## Effect of trametinib pretreatment on NGF-stimulated phosphorylation in TrkA-expressing human SH-SY5Y cells

Human SH-SY5Y neuroblastoma cells stably expressing the NGF receptor TrkA were pretreated with 0.5 µM trametinib and then stimulated with NGF for 45 minutes. They were compared with cells stimulated with NGF without inhibitor. Trametinib is an allosteric inhibitor of MEK1 and MEK2, the kinases that activate ERK1 and ERK2.

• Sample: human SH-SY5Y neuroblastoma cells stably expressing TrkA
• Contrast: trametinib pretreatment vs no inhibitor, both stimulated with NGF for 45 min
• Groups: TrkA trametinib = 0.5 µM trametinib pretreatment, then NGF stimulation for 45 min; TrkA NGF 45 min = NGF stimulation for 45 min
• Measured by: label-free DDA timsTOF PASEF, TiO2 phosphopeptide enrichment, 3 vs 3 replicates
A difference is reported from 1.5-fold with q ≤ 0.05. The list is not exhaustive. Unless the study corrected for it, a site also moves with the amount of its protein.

Of 1670 phosphorylation sites compared, none was higher and 2 lower in “TrkA trametinib” than in “TrkA NGF 45 min”.

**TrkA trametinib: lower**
{"Gene": "GAB2", "Site": "S543", "Accession": "Q9UQC2", "Fold": "8.4x", "Same direction in": "3/3"}
{"Gene": "NCBP1", "Site": "T21", "Accession": "Q09161", "Fold": "6.9x", "Same direction in": "3/3"}

Two sites fall clearly: GAB2 S543 and NCBP1 T21. Both lose phosphorylation strongly when MEK is blocked, which marks them as MEK-dependent in these cells.